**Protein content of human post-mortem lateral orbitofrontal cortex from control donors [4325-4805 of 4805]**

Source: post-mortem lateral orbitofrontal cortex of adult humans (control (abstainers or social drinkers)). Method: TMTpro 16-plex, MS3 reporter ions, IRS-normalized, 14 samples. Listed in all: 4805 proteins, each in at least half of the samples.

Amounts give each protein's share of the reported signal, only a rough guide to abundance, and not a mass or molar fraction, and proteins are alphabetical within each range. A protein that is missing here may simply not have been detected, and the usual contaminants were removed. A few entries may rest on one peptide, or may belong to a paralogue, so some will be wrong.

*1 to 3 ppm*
- ABCB6, ATP-binding cassette sub-family B member 6
- ABHD17C, Alpha/beta hydrolase domain-containing protein 17C
- ADRA2A, Alpha-2A adrenergic receptor
- ADSL, Adenylosuccinate lyase
- ALDH16A1, Aldehyde dehydrogenase family 16 member A1
- ANKRD46, Ankyrin repeat domain-containing protein 46
- ARPC1B, Actin-related protein 2/3 complex subunit 1B
- ARPIN, Arpin
- ASTN2, Astrotactin-2
- BACE1, Beta-secretase 1
- BLTP3A, Bridge-like lipid transfer protein family member 3A
- BMS1, Ribosome biogenesis protein BMS1 homolog
- BOLA3, BolA-like protein 3
- BTN2A1, Butyrophilin subfamily 2 member A1
- BZW2, eIF5-mimic protein 1
- C1orf198, Uncharacterized protein C1orf198
- C3orf38, Uncharacterized protein C3orf38
- CACNB2, Voltage-dependent L-type calcium channel subunit beta-2
- CAD, Multifunctional protein CAD
- CD46, Membrane cofactor protein
- CDC34, Ubiquitin-conjugating enzyme E2 R1
- CDC5L, Cell division cycle 5-like protein
- CDH8, Cadherin-8
- CDK2, Cyclin-dependent kinase 2
- CHML, Rab proteins geranylgeranyltransferase component A 2
- CNOT3, CCR4-NOT transcription complex subunit 3
- CNTN3, Contactin-3
- CNTNAP4, Contactin-associated protein-like 4
- COA4, Cytochrome c oxidase assembly factor 4 homolog, mitochondrial
- COX15, Heme A synthase COX15
- COX18, Cytochrome c oxidase assembly protein COX18, mitochondrial
- CPEB2, Cytoplasmic polyadenylation element-binding protein 2
- CPNE9, Copine-9
- CPQ, Carboxypeptidase Q
- CWC15, Spliceosome-associated protein CWC15 homolog
- DAPK1, Death-associated protein kinase 1
- DCUN1D3, DCN1-like protein 3
- DDX23, Probable ATP-dependent RNA helicase DDX23
- DENND5A, DENN domain-containing protein 5A
- DPY19L1, Protein C-mannosyl-transferase DPY19L1
- DR1, Protein Dr1
- DYRK1A, Dual specificity tyrosine-phosphorylation-regulated kinase 1A
- EIF4ENIF1, Eukaryotic translation initiation factor 4E transporter
- FBN1, Fibrillin-1
- FBXL20, F-box/LRR-repeat protein 20
- FBXO22, F-box only protein 22
- FBXW11, F-box/WD repeat-containing protein 11
- FIG4, Polyphosphoinositide phosphatase
- FMNL1, Formin-like protein 1
- GATC, Glutamyl-tRNA(Gln) amidotransferase subunit C, mitochondrial
- GEMIN5, Gem-associated protein 5
- GOLM2, Protein GOLM2
- GPC5, Glypican-5
- GRN, Progranulin
- H1-3, Histone H1.3
- HAGHL, Hydroxyacylglutathione hydrolase-like protein
- HMGN4, High mobility group nucleosome-binding domain-containing protein 4
- HSD11B1, 11-beta-hydroxysteroid dehydrogenase 1
- IFI16, Gamma-interferon-inducible protein 16
- IGFBP5, Insulin-like growth factor-binding protein 5
- IL1RAPL1, Interleukin-1 receptor accessory protein-like 1
- ITGB4, Integrin beta-4
- JUP, Junction plakoglobin
- KCNA3, Potassium voltage-gated channel subfamily A member 3
- KCNH1, Voltage-gated delayed rectifier potassium channel KCNH1
- KCNJ6, G protein-activated inward rectifier potassium channel 2
- KCNJ9, G protein-activated inward rectifier potassium channel 3
- LAMA4, Laminin subunit alpha-4
- LIPE, Hormone-sensitive lipase
- LMBRD1, Lysosomal cobalamin transport escort protein LMBD1
- LRRC8D, Volume-regulated anion channel subunit LRRC8D
- LYSMD1, LysM and putative peptidoglycan-binding domain-containing protein 1
- MKRN1, E3 ubiquitin-protein ligase makorin-1
- MOXD1, DBH-like monooxygenase protein 1
- MRPL30, Large ribosomal subunit protein uL30m
- MTA2, Metastasis-associated protein MTA2
- MTR, Methionine synthase
- MYBBP1A, Myb-binding protein 1A
- N4BP1, NEDD4-binding protein 1
- NACA4P, Putative nascent polypeptide-associated complex subunit alpha-like protein
- NFAT5, Nuclear factor of activated T-cells 5
- NINJ2, Ninjurin-2
- NRP1, Neuropilin-1
- ORAI2, Protein orai-2
- OS9, Protein OS-9
- PDZD8, PDZ domain-containing protein 8
- PECAM1, Platelet endothelial cell adhesion molecule
- PEX3, Peroxisomal biogenesis factor 3
- PIP4P1, Type 1 phosphatidylinositol 4,5-bisphosphate 4-phosphatase
- PLPP1, Phospholipid phosphatase 1
- PMM2, Phosphomannomutase 2
- PODXL2, Podocalyxin-like protein 2
- PPP1R14C, Protein phosphatase 1 regulatory subunit 14C
- RABEP2, Rab GTPase-binding effector protein 2
- RABL2A, Rab-like protein 2A
- RBFOX2, RNA binding protein fox-1 homolog 2
- RBM3, RNA-binding protein 3
- RCC2, Protein RCC2
- RNF40, E3 ubiquitin-protein ligase BRE1B
- RPL37A, Large ribosomal subunit protein eL43
- RRM2B, Ribonucleoside-diphosphate reductase subunit M2 B
- SARDH, Sarcosine dehydrogenase, mitochondrial
- SART1, U4/U6.U5 tri-snRNP-associated protein 1
- SCAMP2, Secretory carrier-associated membrane protein 2
- SEH1L, Nucleoporin SEH1
- SERPING1, Plasma protease C1 inhibitor
- SLC27A2, Long-chain fatty acid transport protein 2
- SPOCK1, Testican-1
- SPOCK2, Testican-2
- STARD7, StAR-related lipid transfer protein 7, mitochondrial
- STIM2, Stromal interaction molecule 2
- STMN4, Stathmin-4
- STT3A, Dolichyl-diphosphooligosaccharide--protein glycosyltransferase subunit STT3A
- TCEAL7, Transcription elongation factor A protein-like 7
- TENM2, Teneurin-2
- TIMM17B, Mitochondrial import inner membrane translocase subunit Tim17-B
- TMCC2, Transmembrane and coiled-coil domains protein 2
- TMEM135, Transmembrane protein 135
- TNS3, Tensin-3
- TOR1AIP2, Torsin-1A-interacting protein 2
- TRA2A, Transformer-2 protein homolog alpha
- TRAFD1, TRAF-type zinc finger domain-containing protein 1
- TRIP6, Thyroid receptor-interacting protein 6
- TSC22D2, TSC22 domain family protein 2
- UBTD2, Ubiquitin domain-containing protein 2
- UPF3B, Regulator of nonsense transcripts 3B
- ZMYND11, Zinc finger MYND domain-containing protein 11
- ZNF512, Zinc finger protein 512

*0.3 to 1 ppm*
- AATK, Serine/threonine-protein kinase LMTK1
- ABL2, Tyrosine-protein kinase ABL2
- ABLIM3, Actin-binding LIM protein 3
- ACACB, Acetyl-CoA carboxylase 2
- ADGRB2, Adhesion G protein-coupled receptor B2
- AFAP1L2, Actin filament-associated protein 1-like 2
- AGO3, Protein argonaute-3
- AHSP, Alpha-hemoglobin-stabilizing protein
- AMBP, Protein AMBP
- ANKLE2, Ankyrin repeat and LEM domain-containing protein 2
- ANKRD44, Serine/threonine-protein phosphatase 6 regulatory ankyrin repeat subunit B
- ANO8, Anoctamin-8
- ARFGAP3, ADP-ribosylation factor GTPase-activating protein 3
- ARHGAP25, Rho GTPase-activating protein 25
- ARHGAP31, Rho GTPase-activating protein 31
- ASPHD1, Aspartate beta-hydroxylase domain-containing protein 1
- ASXL1, Polycomb group protein ASXL1
- ATE1, Arginyl-tRNA--protein transferase 1
- ATG2A, Autophagy-related protein 2 homolog A
- ATRX, Transcriptional regulator ATRX
- BAD, Bcl2-associated agonist of cell death
- BCORL1, BCL-6 corepressor-like protein 1
- BICD1, Protein bicaudal D homolog 1
- C19orf25, UPF0449 protein C19orf25
- CA14, Carbonic anhydrase 14
- CCDC175, Coiled-coil domain-containing protein 175
- CCDC28A, Coiled-coil domain-containing protein 28A
- CCDC50, Coiled-coil domain-containing protein 50
- CDH18, Cadherin-18
- CDK13, Cyclin-dependent kinase 13
- CERT1, Ceramide transfer protein
- CFAP58, Cilia- and flagella-associated protein 58
- CHAMP1, Chromosome alignment-maintaining phosphoprotein 1
- CHD4, Chromodomain-helicase-DNA-binding protein 4
- CHD5, Chromodomain-helicase-DNA-binding protein 5
- CIAO1, Probable cytosolic iron-sulfur protein assembly protein CIAO1
- CIAO3, Cytosolic iron-sulfur assembly component 3
- CLCN7, H(+)/Cl(-) exchange transporter 7
- CNOT9, CCR4-NOT transcription complex subunit 9
- CNTN5, Contactin-5
- COG2, Conserved oligomeric Golgi complex subunit 2
- COG7, Conserved oligomeric Golgi complex subunit 7
- COMMD7, COMM domain-containing protein 7
- COMTD1, Catechol O-methyltransferase domain-containing protein 1
- CORO6, Coronin-6
- CPM, Carboxypeptidase M
- CPTP, Ceramide-1-phosphate transfer protein
- CRACD, Capping protein-inhibiting regulator of actin dynamics
- CRHBP, Corticotropin-releasing factor-binding protein
- CROCC, Rootletin
- CSNK1D, Casein kinase I isoform delta
- CSTF2, Cleavage stimulation factor subunit 2
- CSTF2T, Cleavage stimulation factor subunit 2 tau variant
- CTNNBIP1, Beta-catenin-interacting protein 1
- CTPS2, CTP synthase 2
- CYBB, NADPH oxidase 2
- DCX, Neuronal migration protein doublecortin
- DDR1, Epithelial discoidin domain-containing receptor 1
- DENND11, DENN domain-containing protein 11
- DENND4C, DENN domain-containing protein 4C
- DEPDC5, GATOR1 complex protein DEPDC5
- DIS3, Exosome complex exonuclease RRP44
- EDC3, Enhancer of mRNA-decapping protein 3
- EEFSEC, Selenocysteine-specific elongation factor
- EHBP1, EH domain-binding protein 1
- ELAPOR1, Endosome/lysosome-associated apoptosis and autophagy regulator 1
- ELAPOR2, Endosome/lysosome-associated apoptosis and autophagy regulator family member 2
- EPB42, Protein 4.2
- EPHB3, Ephrin type-B receptor 3
- EPM2A, Laforin
- EPN2, Epsin-2
- EVC2, Limbin
- F2, Prothrombin
- FAM219A, Protein FAM219A
- FBLL1, RNA 2'-O-methyltransferase FBLL1
- FBLN2, Fibulin-2
- FCSK, L-fucose kinase
- FOLR2, Folate receptor beta
- FUT8, Alpha-(1,6)-fucosyltransferase
- GABRA4, Gamma-aminobutyric acid receptor subunit alpha-4
- GABRA5, Gamma-aminobutyric acid receptor subunit alpha-5
- GALT, Galactose-1-phosphate uridylyltransferase
- GBF1, Golgi-specific brefeldin A-resistance guanine nucleotide exchange factor 1
- GGA2, ADP-ribosylation factor-binding protein GGA2
- GLCCI1, Glucocorticoid-induced transcript 1 protein
- GLYR1, Cytokine-like nuclear factor N-PAC
- GMPR, GMP reductase 1
- GNB1L, Guanine nucleotide-binding protein subunit beta-like protein 1
- GNS, N-acetylglucosamine-6-sulfatase
- GOLGA2, Golgin subfamily A member 2
- GOLGA7B, Golgin subfamily A member 7B
- GRAMD1B, Protein Aster-B
- GRK5, G protein-coupled receptor kinase 5
- GRK6, G protein-coupled receptor kinase 6
- GSG1L, Germ cell-specific gene 1-like protein
- HACD2, Very-long-chain (3R)-3-hydroxyacyl-CoA dehydratase 2
- HECTD3, E3 ubiquitin-protein ligase HECTD3
- HMGCS2, Hydroxymethylglutaryl-CoA synthase, mitochondrial
- HS1BP3, HCLS1-binding protein 3
- ICAM1, Intercellular adhesion molecule 1
- IGHV3-74, Immunoglobulin heavy variable 3-74
- IGKV2-30, Immunoglobulin kappa variable 2-30
- IK, Protein Red
- INPP5J, Phosphatidylinositol 4,5-bisphosphate 5-phosphatase A
- IP6K1, Inositol hexakisphosphate kinase 1
- ITIH2, Inter-alpha-trypsin inhibitor heavy chain H2
- JAKMIP2, Janus kinase and microtubule-interacting protein 2
- JCAD, Junctional cadherin 5-associated protein
- JMY, Junction-mediating and -regulatory protein
- JPH3, Junctophilin-3
- KCNJ4, Inward rectifier potassium channel 4
- KIF3C, Kinesin-like protein KIF3C
- KSR1, Kinase suppressor of Ras 1
- LARP6, La-related protein 6
- LIMA1, LIM domain and actin-binding protein 1
- LMTK2, Serine/threonine-protein kinase LMTK2
- LRFN3, Leucine-rich repeat and fibronectin type-III domain-containing protein 3
- LRRC14, Leucine-rich repeat-containing protein 14
- LSM14B, Protein LSM14 homolog B
- MAP2K5, Dual specificity mitogen-activated protein kinase kinase 5
- MAPK11, Mitogen-activated protein kinase 11
- MAST1, Microtubule-associated serine/threonine-protein kinase 1
- MAST4, Microtubule-associated serine/threonine-protein kinase 4
- MEGF10, Multiple epidermal growth factor-like domains protein 10
- MERTK, Tyrosine-protein kinase Mer
- METTL13, eEF1A lysine and N-terminal methyltransferase
- MFAP1, Microfibrillar-associated protein 1
- MFN1, Mitofusin-1
- MIB2, E3 ubiquitin-protein ligase MIB2
- MINDY1, Ubiquitin carboxyl-terminal hydrolase MINDY-1
- MINDY2, Ubiquitin carboxyl-terminal hydrolase MINDY-2
- MIOS, GATOR2 complex protein MIOS
- MLIP, Muscular LMNA-interacting protein
- MOBP, Myelin-associated oligodendrocyte basic protein
- MON1B, Vacuolar fusion protein MON1 homolog B
- MRPL17, Large ribosomal subunit protein bL17m
- MRPS18B, Small ribosomal subunit protein mS40
- MRPS35, Small ribosomal subunit protein mS35
- MTA1, Metastasis-associated protein MTA1
- MTUS2, Microtubule-associated tumor suppressor candidate 2
- MYH13, Myosin-13
- MYT1L, Myelin transcription factor 1-like protein
- NAA30, N-alpha-acetyltransferase 30
- NCBP1, Nuclear cap-binding protein subunit 1
- NCBP2, Nuclear cap-binding protein subunit 2
- NDUFAF8, NADH dehydrogenase [ubiquinone] 1 alpha subcomplex assembly factor 8
- NECTIN3, Nectin-3
- NF2, Merlin
- NPDC1, Neural proliferation differentiation and control protein 1
- NR2C2AP, Nuclear receptor 2C2-associated protein
- NSG2, Neuronal vesicle trafficking-associated protein 2
- NUP160, Nuclear pore complex protein Nup160
- NUP214, Nuclear pore complex protein Nup214
- NUP58, Nucleoporin p58/p45
- OCIAD2, OCIA domain-containing protein 2
- P2RX7, P2X purinoceptor 7
- PCDHAC2, Protocadherin alpha-C2
- PCDHGC5, Protocadherin gamma-C5
- PDCL, Phosducin-like protein
- PDZD2, PDZ domain-containing protein 2
- PEX5, Peroxisomal targeting signal 1 receptor
- PHACTR2, Phosphatase and actin regulator 2
- PHACTR3, Phosphatase and actin regulator 3
- PHLDA3, Pleckstrin homology-like domain family A member 3
- PIGK, GPI-anchor transamidase
- PIK3CB, Phosphatidylinositol 4,5-bisphosphate 3-kinase catalytic subunit beta isoform
- PIK3R2, Phosphatidylinositol 3-kinase regulatory subunit beta
- PLXNB3, Plexin-B3
- POLR2A, DNA-directed RNA polymerase II subunit RPB1
- PPM1J, Protein phosphatase 1J
- PPP1R14A, Protein phosphatase 1 regulatory subunit 14A
- PPP2R2B, Serine/threonine-protein phosphatase 2A 55 kDa regulatory subunit B beta isoform
- PPP4R4, Serine/threonine-protein phosphatase 4 regulatory subunit 4
- PQBP1, Polyglutamine-binding protein 1
- PRKAG2, 5'-AMP-activated protein kinase subunit gamma-2
- PTPN2, Tyrosine-protein phosphatase non-receptor type 2
- PTPRG, Receptor-type tyrosine-protein phosphatase gamma
- PXN, Paxillin
- RBM15, RNA-binding protein 15
- RBM42, RNA-binding protein 42
- RCSD1, CapZ-interacting protein
- RGS20, Regulator of G-protein signaling 20
- RIN1, Ras and Rab interactor 1
- RIT2, GTP-binding protein Rit2
- RNF141, RING finger protein 141
- ROCK1, Rho-associated protein kinase 1
- RPIA, Ribose-5-phosphate isomerase
- RUFY1, RUN and FYVE domain-containing protein 1
- SDC2, Syndecan-2
- SDC3, Syndecan-3
- SDSL, Serine dehydratase-like
- SH2D3C, SH2 domain-containing protein 3C
- SH3BP1, SH3 domain-binding protein 1
- SH3PXD2A, SH3 and PX domain-containing protein 2A
- SIN3A, Paired amphipathic helix protein Sin3a
- SLC20A2, Sodium-dependent phosphate transporter 2
- SLC25A52, Mitochondrial nicotinamide adenine dinucleotide transporter SLC25A52
- SLC4A3, Anion exchange protein 3
- SLC4A7, Sodium bicarbonate cotransporter 3
- SLC6A12, Sodium- and chloride-dependent betaine transporter
- SLIT2, Slit homolog 2 protein
- SMARCA2, SWI/SNF-related matrix-associated actin-dependent regulator of chromatin subfamily A member 2
- SNRPA1, U2 small nuclear ribonucleoprotein A'
- SNX18, Sorting nexin-18
- SPHK2, Sphingosine kinase 2
- SSBP3, Single-stranded DNA-binding protein 3
- SSH3, Protein phosphatase Slingshot homolog 3
- STAC2, SH3 and cysteine-rich domain-containing protein 2
- STAU2, Double-stranded RNA-binding protein Staufen homolog 2
- STK25, Serine/threonine-protein kinase 25
- STRBP, Spermatid perinuclear RNA-binding protein
- SUN2, SUN domain-containing protein 2
- TBCEL, Tubulin-specific chaperone cofactor E-like protein
- TCEAL2, Transcription elongation factor A protein-like 2
- TFCP2, Alpha-globin transcription factor CP2
- TFE3, Transcription factor E3
- TIMM22, Mitochondrial import inner membrane translocase subunit Tim22
- TMEM177, Transmembrane protein 177
- TMEM178B, Transmembrane protein 178B
- TMTC3, Protein O-mannosyl-transferase TMTC3
- TRAF6, TNF receptor-associated factor 6
- TRIM47, E3 ubiquitin-protein ligase TRIM47
- TRIP11, Thyroid receptor-interacting protein 11
- TRIP12, E3 ubiquitin-protein ligase TRIP12
- TTBK1, Tau-tubulin kinase 1
- TUBB1, Tubulin beta-1 chain
- TXLNA, Alpha-taxilin
- TYRO3, Tyrosine-protein kinase receptor TYRO3
- UACA, Uveal autoantigen with coiled-coil domains and ankyrin repeats
- UAP1L1, UDP-N-acetylhexosamine pyrophosphorylase-like protein 1
- UBQLN4, Ubiquilin-4
- UBXN2B, UBX domain-containing protein 2B
- UGGT2, UDP-glucose:glycoprotein glucosyltransferase 2
- USP19, Ubiquitin carboxyl-terminal hydrolase 19
- USP31, Ubiquitin carboxyl-terminal hydrolase 31
- USP39, Ubiquitin carboxyl-terminal hydrolase 39
- VAMP4, Vesicle-associated membrane protein 4
- VEZT, Vezatin
- VIP, VIP peptides
- WDR54, WD repeat-containing protein 54
- WDR59, GATOR2 complex protein WDR59
- XRCC1, DNA repair protein XRCC1
- YTHDC1, YTH domain-containing protein 1
- YTHDF1, YTH domain-containing family protein 1
- YTHDF2, YTH domain-containing family protein 2
- YTHDF3, YTH domain-containing family protein 3
- ZC3H18, Zinc finger CCCH domain-containing protein 18
- ZC3HAV1, Zinc finger CCCH-type antiviral protein 1
- ZDHHC17, Palmitoyltransferase ZDHHC17
- ZNF428, Zinc finger protein 428
- ZNF598, E3 ubiquitin-protein ligase ZNF598

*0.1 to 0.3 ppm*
- ABCB1, ATP-dependent translocase ABCB1
- AGO2, Protein argonaute-2
- ARHGEF17, Rho guanine nucleotide exchange factor 17
- ATP11B, Phospholipid-transporting ATPase IF
- CC2D1B, Coiled-coil and C2 domain-containing protein 1B
- CCDC9, Coiled-coil domain-containing protein 9
- CDC42EP1, Cdc42 effector protein 1
- CGREF1, Cell growth regulator with EF hand domain protein 1
- COG5, Conserved oligomeric Golgi complex subunit 5
- COL3A1, Collagen alpha-1(III) chain
- CSNK1G1, Casein kinase I isoform gamma-1
- DCLK3, Serine/threonine-protein kinase DCLK3
- DDX4, Probable ATP-dependent RNA helicase DDX4
- DMAC2, Distal membrane-arm assembly complex protein 2
- EIF2B5, Translation initiation factor eIF2B subunit epsilon
- ELP2, Elongator complex protein 2
- ERBB4, Receptor tyrosine-protein kinase erbB-4
- FCGR1A, High affinity immunoglobulin gamma Fc receptor I
- GAR1, H/ACA ribonucleoprotein complex subunit 1
- GAS2L1, GAS2-like protein 1
- GNA15, Guanine nucleotide-binding protein subunit alpha-15
- GRIK3, Glutamate receptor ionotropic, kainate 3
- GYPC, Glycophorin-C
- HDAC5, Histone deacetylase 5
- HGH1, Protein HGH1 homolog
- HLA-C, HLA class I histocompatibility antigen, C alpha chain
- IGF1R, Insulin-like growth factor 1 receptor
- IGFBP2, Insulin-like growth factor-binding protein 2
- IGHG4, Immunoglobulin heavy constant gamma 4
- INPP5F, Phosphatidylinositide phosphatase SAC2
- KCNQ5, Potassium voltage-gated channel subfamily KQT member 5
- KIF13B, Kinesin-like protein KIF13B
- KLHDC2, Kelch domain-containing protein 2
- KSR2, Kinase suppressor of Ras 2
- LAMC3, Laminin subunit gamma-3
- LRRC4C, Leucine-rich repeat-containing protein 4C
- MAVS, Mitochondrial antiviral-signaling protein
- MIB1, E3 ubiquitin-protein ligase MIB1
- MICALL2, MICAL-like protein 2
- MTCL1, Microtubule cross-linking factor 1
- MTMR3, Phosphatidylinositol-3,5-bisphosphate 3-phosphatase MTMR3
- NECAP2, Adaptin ear-binding coat-associated protein 2
- NFX1, Transcriptional repressor NF-X1
- NOP14, Nucleolar protein 14
- NRSN1, Neurensin-1
- OLFML3, Olfactomedin-like protein 3
- OSBPL5, Oxysterol-binding protein-related protein 5
- PDE6C, Cone cGMP-specific 3',5'-cyclic phosphodiesterase subunit alpha'
- PIP5KL1, Phosphatidylinositol 4-phosphate 5-kinase-like protein 1
- PKP2, Plakophilin-2
- PRPF40B, Pre-mRNA-processing factor 40 homolog B
- RAPGEF1, Rap guanine nucleotide exchange factor 1
- RBM10, RNA-binding protein 10
- RIPK2, Receptor-interacting serine/threonine-protein kinase 2
- RIPOR1, Rho family-interacting cell polarization regulator 1
- RNF213, E3 ubiquitin-protein ligase RNF213
- RYR1, Ryanodine receptor 1
- SATB2, DNA-binding protein SATB2
- SEC23B, Protein transport protein Sec23B
- SLC25A14, Brain mitochondrial carrier protein 1
- SLTM, SAFB-like transcription modulator
- SMG1, Serine/threonine-protein kinase SMG1
- SPEG, Striated muscle preferentially expressed protein kinase
- SV2C, Synaptic vesicle glycoprotein 2C
- SYNPO2, Synaptopodin-2
- THBS1, Thrombospondin-1
- TIMM17A, Mitochondrial import inner membrane translocase subunit Tim17-A
- TMEM143, Transmembrane protein 143
- TMEM9, Proton-transporting V-type ATPase complex assembly regulator TMEM9
- TPX2, Targeting protein for Xklp2
- TRIR, Telomerase RNA component interacting RNase
- UBE4B, Ubiquitin conjugation factor E4 B
- VASP, Vasodilator-stimulated phosphoprotein
- VSTM2B, V-set and transmembrane domain-containing protein 2B
- WSB2, WD repeat and SOCS box-containing protein 2
- ZC3H7A, Zinc finger CCCH domain-containing protein 7A
- ZFYVE19, Abscission/NoCut checkpoint regulator
- ZMYND8, MYND-type zinc finger-containing chromatin reader ZMYND8

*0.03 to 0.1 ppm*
- ANO6, Anoctamin-6
- COL5A2, Collagen alpha-2(V) chain
- DACT3, Dapper homolog 3
- DSP, Desmoplakin
- FAM117B, Protein FAM117B
- ITGA2, Integrin alpha-2
- NUFIP2, FMR1-interacting protein NUFIP2
- OTUD7A, OTU domain-containing protein 7A
- PCDHGA11, Protocadherin gamma-A11
- RIC8B, Chaperone Ric-8B
- SSBP2, Single-stranded DNA-binding protein 2
- TCEA2, Transcription elongation factor A protein 2
- TES, Testin
- WASH6P, WAS protein family homolog 6

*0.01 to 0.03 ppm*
- ARHGAP10, Rho GTPase-activating protein 10
- C7, Complement component C7
- CELF6, CUGBP Elav-like family member 6
- PJA1, E3 ubiquitin-protein ligase Praja-1
- TNS2, Tensin-2

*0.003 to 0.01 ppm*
- CACNA1S, Voltage-dependent L-type calcium channel subunit alpha-1S
- CPSF1, Cleavage and polyadenylation specificity factor subunit 1
- HEATR6, HEAT repeat-containing protein 6
- IRS1, Insulin receptor substrate 1
- SLC6A13, Sodium- and chloride-dependent GABA transporter 2